# Abca8b (ABC-type organic anion transporter ABCA8B), Mus musculus

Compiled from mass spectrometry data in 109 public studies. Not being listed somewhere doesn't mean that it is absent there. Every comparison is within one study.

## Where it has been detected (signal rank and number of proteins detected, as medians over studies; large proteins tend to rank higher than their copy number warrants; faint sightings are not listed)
• tendon; #1200 of 3600 (1 study)
• superior mesenteric artery; #1200 of 2400 (1 study)
• dorsal root ganglion; #2400 of 7900 (3 studies, 380 to 2700)
• retina; #1900 of 4500 (10 studies, middle half 1500 to 2500)
• neural retina; #2400 of 6200 (2 studies, 1800 to 3000)
• sciatic nerve; #2500 of 6400 (5 studies, 1600 to 3500)
• hepatocytes; #2600 of 7100 (2 studies, 2200 to 3000)
• thoracic aorta; #2900 of 7900 (1 study)
• muscle-tendon junction; #2000 of 3400 (1 study)
• aorta; #2400 of 4800 (1 study)
• liver; #2800 of 5400 (57 studies, middle half 2000 to 3200)
• kidney; #3600 of 9000 (2 studies, 2200 to 5000)
• lung; #3300 of 6800 (8 studies, middle half 2300 to 4000)
• brain; #3500 of 7700 (4 studies, 2600 to 5600)
• frontal cortex; #2700 of 4200 (1 study)
• soleus muscle; #3100 of 5100 (2 studies, 3000 to 3200)
• Hepa 1-6 cells; #4200 of 7800 (1 study)
• striatum; #4600 of 8800 (1 study)
• stomach; #4500 of 7700 (1 study)
• diaphragm; #4100 of 6100 (1 study)
• subcutaneous white adipose tissue; #4100 of 6100 (3 studies, 3300 to 4200)
• cerebral cortex; #5000 of 8600 (1 study)
• mammary xenograft tumor (Homo sapiens with Mus musculus); #5500 of 8300 (1 study)
• thalamus; #5800 of 8800 (1 study)
• hippocampal neurons; #5600 of 8000 (1 study)
• hepatoma cells; #6000 of 8600 (1 study)

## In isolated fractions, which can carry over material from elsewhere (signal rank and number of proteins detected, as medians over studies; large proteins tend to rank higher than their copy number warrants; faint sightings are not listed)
• Neuro-2a cells, soluble fraction; #370 of 1300 (1 study)
• retina, membranes; #850 of 4200 (1 study)

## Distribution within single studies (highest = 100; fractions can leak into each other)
• dorsal root ganglion 100, sciatic nerve 99, paw skin 14, dorsal spinal cord 11

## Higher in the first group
• high-fat diet vs normal chow diet — interscapular brown adipose tissue of mice — 1.3× (n=4)
• high-fat diet, L-NAME and chronic hypoxia vs standard chow diet — left ventricle of adult mice — 2.2× (n=5)
• p62 T352A knock-in vs p62 wild type, both with hepatocyte Atg7 knockout — cytoplasmic fraction of livers from 3-month-old C57BL/6 mice — 2.7×
• old (24 months) vs young (3 months) — whole lung of C57BL/6 mice — quantified only in old (n=4)
• day 21 vs day 7 of osteogenic differentiation — matrix vesicles isolated from extracellular matrix of MC3T3-E1 mouse osteoblast cultures — 1.9× (n=3)

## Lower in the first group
• 4 weeks vs 1 week of age — liver of C57BL/6J mice — 1.6× (n=10)
• hepatocyte Tsc1 knockout with RagA GTP vs wild type — livers of adult female mice after 24 h fasting — 1.7× (n=4)
• hepatocyte-specific Atg7 knockout vs control — cytoplasmic fraction of livers from 3-month-old C57BL/6 mice — 2.8×
• high-fat diet vs normal chow diet — liver of mice — 1.5× (n=8)
• bleomycin-induced fibrosis at day 28 vs healthy day 0 — lung tissue of mice — 1.6× (n=4)
• bleomycin vs saline, in Vcan heterozygous mice — lung tissue of mice — 1.9× (n=3)
• bleomycin (21 days) vs PBS, in wild type — lung of adult C57BL/6J mice — 1.3× (n=3)
• cold (5 °C) vs thermoneutral (30 °C), 3 weeks — subcutaneous white adipose tissue of male C57BL/6J mice — 1.6× (n=5)

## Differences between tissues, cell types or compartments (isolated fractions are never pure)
• dorsal spinal cord vs dorsal root ganglia — Mus musculus — 9.4× lower (n=6)
• kidney vs liver, ZT7 — Mus musculus nuclear extract — quantified only in Liver ZT7 (n=3)
• outer nuclear layer vs photoreceptor segments, in control mice — Mus musculus — 14× higher (n=6)
• tendon vs central muscle — soleus muscle of mice, dissected into parts — 6.6× higher (n=4)
• tendon vs muscle-tendon junction — soleus muscle of mice, dissected into parts — 2.4× higher (n=4)